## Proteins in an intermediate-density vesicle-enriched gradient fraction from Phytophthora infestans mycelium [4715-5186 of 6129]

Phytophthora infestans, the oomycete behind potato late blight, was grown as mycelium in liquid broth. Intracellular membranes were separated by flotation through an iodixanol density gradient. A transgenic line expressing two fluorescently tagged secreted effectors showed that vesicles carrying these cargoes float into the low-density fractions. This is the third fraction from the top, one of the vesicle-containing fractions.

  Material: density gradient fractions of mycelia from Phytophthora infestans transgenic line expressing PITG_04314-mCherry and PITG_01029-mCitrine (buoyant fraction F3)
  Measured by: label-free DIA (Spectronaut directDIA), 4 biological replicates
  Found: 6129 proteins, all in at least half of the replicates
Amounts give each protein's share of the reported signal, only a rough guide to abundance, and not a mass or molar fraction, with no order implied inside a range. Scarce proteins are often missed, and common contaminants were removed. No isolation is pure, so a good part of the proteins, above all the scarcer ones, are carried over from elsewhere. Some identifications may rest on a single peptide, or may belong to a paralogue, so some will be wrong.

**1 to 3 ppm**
  PITG_00129, copine-like protein, putative
  PITG_00140, chromodomain-helicase-DNA-binding protein, putative
  PITG_00174, hypothetical protein
  PITG_00192, conserved hypothetical protein
  PITG_00197, conserved hypothetical protein
  PITG_00214, conserved hypothetical protein
  PITG_00287, formyl-coenzyme A transferase, putative
  PITG_00324, neutral ceramidase, putative
  PITG_00337, small mechanosensitive channel family protein, putative
  PITG_00338, conserved hypothetical protein
  PITG_00383, conserved hypothetical protein
  PITG_00407, serine/threonine-protein kinase
  PITG_00409, rho GDP-dissociation inhibitor
  PITG_00413, Proton-dependent Oligopeptide Transporter (POT) Family
  PITG_00418, conserved hypothetical protein
  PITG_00456, conserved hypothetical protein
  PITG_00472, pre-mRNA-splicing factor syf2
  PITG_00500, conserved hypothetical protein
  PITG_00516, conserved hypothetical protein
  PITG_00528, conserved hypothetical protein
  PITG_00529, conserved oligomeric Golgi complex subunit 8, putative
  PITG_00536, pre-mRNA-splicing factor CWC25-like protein
  PITG_00559, protein phosphatase 2C, putative
  PITG_00578, metalloprotease family M38, putative
  PITG_00661, deoxyhypusine synthase, putative
  PITG_00674, carbonic anhydrase, putative
  PITG_00683, conserved hypothetical protein
  PITG_00795, conserved hypothetical protein
  PITG_00845, 3'5'-cyclic nucleotide phosphodiesterase, putative
  PITG_00853, conserved hypothetical protein
  PITG_00858, serine/threonine protein kinase
  PITG_00932, conserved hypothetical protein
  PITG_00936, conserved hypothetical protein
  PITG_00940, pre-mRNA polyadenylation factor, putative
  PITG_00947, conserved hypothetical protein
  PITG_00994, conserved hypothetical protein
  PITG_00999, protein kinase, putative
  PITG_01079, conserved hypothetical protein
  PITG_01104, ubiquitin thioesterase otubain
  PITG_01123, conserved hypothetical protein
  PITG_01173, palmitoyltransferase, putative
  PITG_01291
  PITG_01337, conserved hypothetical protein
  PITG_01431, glycoside hydrolase, putative
  PITG_01510, conserved hypothetical protein
  PITG_01524, RING-box protein 1
  PITG_01525, conserved hypothetical protein
  PITG_01641, serine protease family S54, putative
  PITG_01744, conserved hypothetical protein
  PITG_01781, heterogeneous nuclear ribonucleoprotein A1, putative
  PITG_01784, conserved hypothetical protein
  PITG_01849, dual specificity phosphatase, putative
  PITG_01926, conserved hypothetical protein
  PITG_01989, hypothetical protein
  PITG_02044, conserved hypothetical protein
  PITG_02144, conserved hypothetical protein
  PITG_02195, conserved hypothetical protein
  PITG_02202, conserved hypothetical protein
  PITG_02231, conserved hypothetical protein
  PITG_02274, peroxisomal trans-2-enoyl-CoA reductase, putative
  PITG_02288, conserved hypothetical protein
  PITG_02320, conserved hypothetical protein
  PITG_02330, conserved hypothetical protein
  PITG_02337, exonuclease, putative
  PITG_02373, conserved hypothetical protein
  PITG_02453, conserved hypothetical protein
  PITG_02477, conserved hypothetical protein
  PITG_02507, conserved hypothetical protein
  PITG_02553, conserved hypothetical protein
  PITG_02556, Major Facilitator Superfamily (MFS)
  PITG_02671, cAMP-dependent protein kinase regulatory subunit
  PITG_02708, serine protease, putative
  PITG_02750, NAD kinase, putative
  PITG_02764, conserved hypothetical protein
  PITG_02766, patatin-like phospholipase, putative
  PITG_02782, conserved hypothetical protein
  PITG_02851, conserved hypothetical protein
  PITG_02885, conserved hypothetical protein
  PITG_02889, conserved hypothetical protein
  PITG_02924, conserved hypothetical protein
  PITG_02976, conserved hypothetical protein
  PITG_02996, conserved hypothetical protein
  PITG_03017, integrator complex subunit, putative
  PITG_03083, nuclease precursor
  PITG_03085, conserved hypothetical protein
  PITG_03103, conserved hypothetical protein
  PITG_03114, conserved hypothetical protein
  PITG_03163, conserved hypothetical protein
  PITG_03260, conserved hypothetical protein
  PITG_03262, double stranded RNA binding, putative
  PITG_03265, Monovalent Cation:Proton Antiporter-1 (CPA1) Family
  PITG_03272, conserved hypothetical protein
  PITG_03314, conserved hypothetical protein
  PITG_03341, conserved hypothetical protein
  PITG_03359, conserved hypothetical protein
  PITG_03386, conserved hypothetical protein
  PITG_03422, conserved hypothetical protein
  PITG_03431, conserved hypothetical protein
  PITG_03446, conserved hypothetical protein
  PITG_03490, conserved hypothetical protein
  PITG_03491, myosin-like protein
  PITG_03506, conserved hypothetical protein
  PITG_03563, conserved hypothetical protein
  PITG_03590, inositol hexakisphosphate and diphosphoinositol-pentakisphosphate kinase, putative
  PITG_03715, conserved hypothetical protein
  PITG_03766, conserved hypothetical protein
  PITG_03840, endomembrane protein 70-like protein, putative
  PITG_03843, conserved hypothetical protein
  PITG_03860, HECT E3 ubiquitin ligase, putative
  PITG_03872, kinesin-like protein
  PITG_03874, actin-like protein
  PITG_03954, conserved hypothetical protein
  PITG_03990, conserved hypothetical protein
  PITG_04027, transmembrane protein, putative
  PITG_04028, conserved hypothetical protein
  PITG_04108, conserved hypothetical protein
  PITG_04158, glycoside hydrolase, putative
  PITG_04225, geranylgeranyl transferase type-2 subunit alpha, putative
  PITG_04288, conserved hypothetical protein
  PITG_04289, ATP-binding Cassette (ABC) Superfamily
  PITG_04381, conserved hypothetical protein
  PITG_04394, conserved hypothetical protein
  PITG_04491, conserved hypothetical protein
  PITG_04539, conserved hypothetical protein
  PITG_04579, conserved hypothetical protein
  PITG_04582, conserved hypothetical protein
  PITG_04662, conserved hypothetical protein
  PITG_04664, conserved hypothetical protein
  PITG_04699, conserved hypothetical protein
  PITG_04700, transient receptor potential Ca2 channel (TRP-CC) family protein
  PITG_04759, CRN domain-containing protein-containing protein
  PITG_04880, Equilibrative Nucleoside Transporter (ENT) Family
  PITG_04892, conserved hypothetical protein
  PITG_04917, anaphase-promoting complex subunit, putative
  PITG_04941, RNA polymerase II subunit A C-terminal domain phosphatase, putative
  PITG_04949, conserved hypothetical protein
  PITG_04973, conserved hypothetical protein
  PITG_05259, DNA excision repair protein ERCC-6
  PITG_05377, methylenetetrahydrofolate reductase, putative
  PITG_05411, conserved hypothetical protein
  PITG_05446, pyridoxal-dependent decarboxylase, putative
  PITG_05461, mitotic spindle assembly checkpoint protein MAD1, putative
  PITG_05511, Mitochondrial Carrier (MC) Family
  PITG_05523, ubiquitin-specific protease, putative
  PITG_05532, conserved hypothetical protein
  PITG_05545, conserved hypothetical protein
  PITG_05556, D-lactate dehydrogenase, putative
  PITG_05589, conserved hypothetical protein
  PITG_05644, phosphatidylinositol-3-phosphate 5-kinase
  PITG_05666, small nuclear ribonucleoprotein E
  PITG_05674, peroxisome assembly protein, putative
  PITG_05692, histone-lysine N-methyltransferase, putative
  PITG_05760, conserved hypothetical protein
  PITG_05798, protein kinase, putative
  PITG_05804, conserved hypothetical protein
  PITG_05818, conserved hypothetical protein
  PITG_05832, delta-1-pyrroline-5-carboxylate synthetase, putative
  PITG_05843, conserved hypothetical protein
  PITG_05867, sister chromatid cohesion protein DCC1, putative
  PITG_05888, conserved hypothetical protein
  PITG_06005, ATP-binding Cassette (ABC) superfamily
  PITG_06099, secreted RxLR effector peptide protein, putative
  PITG_06120, conserved hypothetical protein
  PITG_06218, conserved hypothetical protein
  PITG_06283, beta-catenin-like protein
  PITG_06321, conserved hypothetical protein
  PITG_06350, conserved hypothetical protein
  PITG_06426, conserved hypothetical protein
  PITG_06501, conserved hypothetical protein
  PITG_06518, phospho-2-dehydro-3-deoxyheptonate aldolase
  PITG_06539, conserved hypothetical protein
  PITG_06674, acetyl-CoA acetyltransferase IB
  PITG_06757, conserved hypothetical protein
  PITG_06781, conserved hypothetical protein
  PITG_06794, putative methyltransferase METT10D
  PITG_06795, cell division cycle protein 48
  PITG_06800, conserved hypothetical protein
  PITG_06834, folate-Biopterin Transporter (FBT) family
  PITG_06848, ribosomal RNA methyltransferase, putative
  PITG_06934, conserved hypothetical protein
  PITG_06935, HSF-type DNA-binding, putative
  PITG_07034, myosin-like protein
  PITG_07058, conserved hypothetical protein
  PITG_07063, conserved hypothetical protein
  PITG_07118, conserved hypothetical protein
  PITG_07168, Major Facilitator Superfamily (MFS)
  PITG_07215, protein kinase
  PITG_07260, conserved hypothetical protein
  PITG_07327, H/ACA ribonucleoprotein complex non-core subunit NAF1, putative
  PITG_07523, conserved hypothetical protein
  PITG_07565, folate-Biopterin Transporter (FBT) family
  PITG_07628, tubulin-specific chaperone E, putative
  PITG_07652, mitogen-activated protein kinase, putative
  PITG_07661, Major Facilitator Superfamily (MFS)
  PITG_07686, conserved hypothetical protein
  PITG_07855, Drug/Metabolite Transporter (DMT) Superfamily
  PITG_07947, secreted RxLR effector peptide protein, putative
  PITG_07956, conserved hypothetical protein
  PITG_07973, Voltage-gated Ion Channel (VIC) Superfamily
  PITG_07978, protein kinase, putative
  PITG_08004, glucosylceramidase, putative
  PITG_08036, conserved hypothetical protein
  PITG_08040, conserved hypothetical protein
  PITG_08090, conserved hypothetical protein
  PITG_08093, conserved hypothetical protein
  PITG_08190, beta-secretase, putative
  PITG_08198, conserved hypothetical protein
  PITG_08200, neuroguidin-like protein
  PITG_08229, conserved hypothetical protein
  PITG_08330, conserved hypothetical protein
  PITG_08375, conserved hypothetical protein
  PITG_08396, conserved hypothetical protein
  PITG_08403, conserved hypothetical protein
  PITG_08430, conserved hypothetical protein
  PITG_08432, diacylglycerol O-acyltransferase, putative
  PITG_08442, conserved hypothetical protein
  PITG_08467, diacylglycerol O-acyltransferase, putative
  PITG_08544, Solute:Sodium Symporter (SSS) Family
  PITG_08567, conserved hypothetical protein
  PITG_08572, dual specificity tyrosine-phosphorylation-regulated kinase, putative
  PITG_08736, conserved hypothetical protein
  PITG_08765, RNA binding protein, putative
  PITG_08766, demethylmenaquinone methyltransferase, putative
  PITG_08801, conserved hypothetical protein
  PITG_08817, conserved hypothetical protein
  PITG_08843, mannitol dehydrogenase, putative
  PITG_08866, mannitol dehydrogenase, putative
  PITG_08886, DEAD/DEAH box RNA helicase, putative
  PITG_08888, protein kinase, putative
  PITG_09021, conserved hypothetical protein
  PITG_09091, aquaporin, putative
  PITG_09222, conserved hypothetical protein
  PITG_09234, cysteinyl-tRNA synthetase, putative
  PITG_09270, structural maintenance of chromosomes protein 6, putative
  PITG_09295, dicarboxylate/amino acid:cation (Na or H) symporter (DAACS) family protein
  PITG_09383, aquaporin, putative
  PITG_09386, aquaporin, putative
  PITG_09403, hypothetical protein
  PITG_09477, ATP-binding Cassette (ABC) Superfamily
  PITG_09539, hypothetical protein
  PITG_09795, conserved hypothetical protein
  PITG_09827, mitotic checkpoint protein, putative
  PITG_09832, adhesin protein, putative
  PITG_09878, conserved hypothetical protein
  PITG_09899, cleavage induced hypothetical protein
  PITG_09900, 2Fe-2S ferredoxin, putative
  PITG_09921, conserved hypothetical protein
  PITG_09967, conserved hypothetical protein
  PITG_09988, conserved hypothetical protein
  PITG_09992, conserved hypothetical protein
  PITG_10030, conserved hypothetical protein
  PITG_10040, conserved hypothetical protein
  PITG_10065, conserved hypothetical protein
  PITG_10085, conserved hypothetical protein
  PITG_10097, conserved hypothetical protein
  PITG_10105, exportin-T, putative
  PITG_10106, canalicular multispecific organic anion transporter, putative
  PITG_10107, Multidrug/Oligosaccharidyl-lipid/Polysaccharide (MOP) Flippase Superfamily
  PITG_10164, NAD-dependent histone deacetylase sir2-like protein
  PITG_10200, WD domain-containing protein, putative
  PITG_10248, secreted RxLR effector peptide protein, putative
  PITG_10255, polygalacturonase, putative
  PITG_10270, asparaginase, putative
  PITG_10272, conserved hypothetical protein
  PITG_10284, cellulose binding elicitor lectin (CBEL), putative
  PITG_10325, conserved hypothetical protein
  PITG_10331, conserved hypothetical protein
  PITG_10394, nitric oxide synthase-interacting protein, putative
  PITG_10405, conserved hypothetical protein
  PITG_10423, conserved hypothetical protein
  PITG_10487, conserved hypothetical protein
  PITG_10492, lactation elevated protein 1
  PITG_10514, kinesin-like protein
  PITG_10595, delta-1-pyrroline-5-carboxylate reductase, putative
  PITG_10650, hypothetical protein
  PITG_10721, transmembrane protein, putative
  PITG_10726, conserved hypothetical protein
  PITG_10739, conserved hypothetical protein
  PITG_10903, probable adenosine deaminase, putative
  PITG_10961, conserved hypothetical protein
  PITG_10983, conserved hypothetical protein
  PITG_10990, farnesyl pyrophosphate synthetase
  PITG_11017, conserved hypothetical protein
  PITG_11020, conserved hypothetical protein
  PITG_11081, conserved hypothetical protein
  PITG_11088, conserved hypothetical protein
  PITG_11197, myosin-like protein
  PITG_11234, conserved hypothetical protein
  PITG_11274, long-chain-fatty-acid-CoA ligase, putative
  PITG_11445, sepiapterin reductase, putative
  PITG_11461, HECT E3 ubiquitin ligase, putative
  PITG_11565, conserved hypothetical protein
  PITG_11594, ubiquitin family protein, putative
  PITG_11753, conserved hypothetical protein
  PITG_11759, conserved hypothetical protein
  PITG_11783, conserved hypothetical protein
  PITG_11861, conserved hypothetical protein
  PITG_11936, conserved hypothetical protein
  PITG_11981, conserved hypothetical protein
  PITG_12056, conserved hypothetical protein
  PITG_12094, Crinkler (CRN) family protein
  PITG_12128, F-box protein, putative
  PITG_12153, myosin-like protein
  PITG_12229, DNA repair endonuclease XPF, putative
  PITG_12269, DIS3-like exonuclease 1, putative
  PITG_12278, sterol O-acyltransferase, putative
  PITG_12297, conserved hypothetical protein
  PITG_12304, TATA-box-binding protein, putative
  PITG_12480, conserved hypothetical protein
  PITG_12488, conserved hypothetical protein
  PITG_12525, conserved hypothetical protein
  PITG_12550, conserved hypothetical protein
  PITG_12587, conserved hypothetical protein
  PITG_12612, Crinkler (CRN) family protein
  PITG_12675, sedoheptulokinase, putative
  PITG_12760, DNA binding protein, putative
  PITG_12835, conserved hypothetical protein
  PITG_12863, cyclin-dependent kinase regulatory subunit
  PITG_12995, conserved hypothetical protein
  PITG_13077, geranylgeranyl pyrophosphate synthetase
  PITG_13102, fimbrin-like protein
  PITG_13113, conserved hypothetical protein
  PITG_13114, elicitin-like protein
  PITG_13132, caltractin
  PITG_13150, phosphatidylinositol kinase
  PITG_13187, conserved hypothetical protein
  PITG_13313, pre-mRNA-splicing factor ATP-dependent RNA helicase, putative
  PITG_13340, Folate-Biopterin Transporter (FBT) Family
  PITG_13386, conserved hypothetical protein
  PITG_13429, aspartokinase, putative
  PITG_13550, secreted RxLR effector peptide protein, putative
  PITG_13581, ATP-binding Cassette (ABC) Superfamily
  PITG_13615, dimethyladenosine transferase, putative
  PITG_13655, glucanase inhibitor protein, putative
  PITG_13658, methionine aminopeptidase, putative
  PITG_13664, conserved hypothetical protein
  PITG_13678, conserved hypothetical protein
  PITG_13715, transmembrane protein, putative
  PITG_13719, DNA excision repair protein ERCC-1
  PITG_13808, conserved hypothetical protein
  PITG_13976, DEAD/DEAH box RNA helicase, putative
  PITG_14002, conserved hypothetical protein
  PITG_14042, CRN domain-containing protein-containing protein
  PITG_14043, conserved hypothetical protein
  PITG_14171, Amino Acid-Polyamine-Organocation (APC) Family
  PITG_14172, conserved hypothetical protein
  PITG_14249, conserved hypothetical protein
  PITG_14286, conserved hypothetical protein
  PITG_14442, hypothetical protein
  PITG_14566, lariat debranching enzyme B
  PITG_14594, ubiquitin-conjugating enzyme E2, putative
  PITG_14602, conserved hypothetical protein
  PITG_14603, carbohydrate-binding protein, putative
  PITG_14614, tubulin-specific chaperone C, putative
  PITG_14617, conserved hypothetical protein
  PITG_14642, GDP-L-fucose synthetase
  PITG_14703, calcium-dependent protein kinase, putative
  PITG_14716, conserved hypothetical protein
  PITG_14768, conserved hypothetical protein
  PITG_14885, DNA-directed RNA polymerase II 19 kDa polypeptide
  PITG_14915, conserved hypothetical protein
  PITG_15006, ATP-binding Cassette (ABC) Superfamily
  PITG_15016, conserved hypothetical protein
  PITG_15026, importin-like protein
  PITG_15039, secreted RxLR effector peptide protein, putative
  PITG_15051, conserved hypothetical protein
  PITG_15053, DNA replication licensing factor MCM6, putative
  PITG_15079, conserved hypothetical protein
  PITG_15116, Multidrug/Oligosaccharidyl-lipid/Polysaccharide (MOP) Flippase Superfamily
  PITG_15141, conserved hypothetical protein
  PITG_15251, conserved hypothetical protein
  PITG_15269, conserved hypothetical protein
  PITG_15357, conserved hypothetical protein
  PITG_15573, cytochrome b ascorbate-dependent protein, putative
  PITG_15746, SCP-like extracellular protein, putative
  PITG_15833, conserved hypothetical protein
  PITG_15836, hypothetical protein
  PITG_15838, conserved hypothetical protein
  PITG_15882, alpha
  PITG_15883, myotubularin-like protein
  PITG_15956, epoxide hydrolase, putative
  PITG_15969, conserved hypothetical protein
  PITG_16009, importin subunit alpha, putative
  PITG_16066, conserved hypothetical protein
  PITG_16104, cryptochrome, putative
  PITG_16224, conserved hypothetical protein
  PITG_16331, conserved hypothetical protein
  PITG_16337, ribosomal RNA methyltransferase, putative
  PITG_16432, conserved hypothetical protein
  PITG_16433, conserved hypothetical protein
  PITG_16468, conserved hypothetical protein
  PITG_16556, elongation factor Tu GTP-binding domain-containing protein, putative
  PITG_16698, DNA polymerase alpha/epsilon subunit B, putative
  PITG_16770, conserved hypothetical protein
  PITG_16791, conserved hypothetical protein
  PITG_16801, conserved hypothetical protein
  PITG_16810, conserved hypothetical protein
  PITG_16999, conserved hypothetical protein
  PITG_17022, UDP-N-acetylglucosamine-dolichyl-phosphate N-acetylglucosaminephosphotransferase, putative
  PITG_17106, conserved hypothetical protein
  PITG_17264, WD domain-containing protein, putative
  PITG_17286, ATP-binding Cassette (ABC) Superfamily
  PITG_17329, COP9 signalosome complex subunit, putative
  PITG_17388, conserved hypothetical protein
  PITG_17403, conserved hypothetical protein
  PITG_17439, Ca2 :Cation Antiporter (CaCA) Family
  PITG_17454, conserved hypothetical protein
  PITG_17483, conserved hypothetical protein
  PITG_17723, conserved hypothetical protein
  PITG_17768, retinol dehydrogenase, putative
  PITG_17840, protein kinase, putative
  PITG_17895, conserved hypothetical protein
  PITG_17910, conserved hypothetical protein
  PITG_17950, conserved hypothetical protein
  PITG_18009, conserved hypothetical protein
  PITG_18075, conserved hypothetical protein
  PITG_18088, conserved hypothetical protein
  PITG_18258, conserved hypothetical protein
  PITG_18274, serine protease, putative
  PITG_18275, conserved hypothetical protein
  PITG_18320, conserved hypothetical protein
  PITG_18384, conserved hypothetical protein
  PITG_18475, conserved hypothetical protein
  PITG_18497, Crinkler (CRN) family protein
  PITG_18547, Crinkler (CRN) family protein
  PITG_18584, conserved hypothetical protein
  PITG_18750, conserved hypothetical protein
  PITG_19036, serine/threonine-protein phosphatase ppe1
  PITG_19042, conserved hypothetical protein
  PITG_19148, conserved hypothetical protein
  PITG_19153, conserved hypothetical protein
  PITG_19198, conserved hypothetical protein
  PITG_19200, geranylgeranyl transferase, putative
  PITG_19299, conserved hypothetical protein
  PITG_19313, conserved hypothetical protein
  PITG_19418, conserved hypothetical protein
  PITG_19428, prephenate dehydratase, putative
  PITG_19530, conserved hypothetical protein
  PITG_19607, histone arginine demethylase, putative
  PITG_19770, serine protease family S26A, putative
  PITG_19790, patatin-like phospholipase, putative
  PITG_19859, conserved hypothetical protein
  PITG_19868, tRNA-dihydrouridine synthase, putative
  PITG_20034, methyltransferase domain-containing protein, putative
  PITG_20035, conserved hypothetical protein
  PITG_20204, conserved hypothetical protein
  PITG_20213, guanine nucleotide-binding protein
  PITG_20223, carbohydrate esterase, putative
  PITG_20249, conserved hypothetical protein
  PITG_20289, carbohydrate-binding protein, putative
  PITG_20296, ATP-dependent Clp protease ATP-binding subunit clpX, putative
  PITG_20306, transmembrane protein, putative
  PITG_20414, elicitin-like protein
  PITG_20629, DNA-directed RNA polymerase III subunit RPC8, putative
  PITG_20780
  PITG_20811, conserved hypothetical protein
  PITG_20893, conserved hypothetical protein
  PITG_21067, conserved hypothetical protein
  PITG_21114, conserved hypothetical protein
  PITG_21150, Folate-Biopterin Transporter (FBT) Family
  PITG_21223, protein kinase
  PITG_21272, conserved hypothetical protein
  PITG_21380, conserved hypothetical protein
  PITG_21644, UDP-N-acetylglucosamine transporter, putative
  PITG_21727, conserved hypothetical protein
  PITG_21806, fumarylacetoacetase
  PITG_22080, conserved hypothetical protein
  PITG_22317, conserved hypothetical protein
  PITG_22431, conserved hypothetical protein
  PITG_22541, 60S ribosomal export protein NMD3, putative
  PITG_22662, cyclin-dependent kinase, putative
  PITG_23176, 26S proteasome non-ATPase regulatory subunit, putative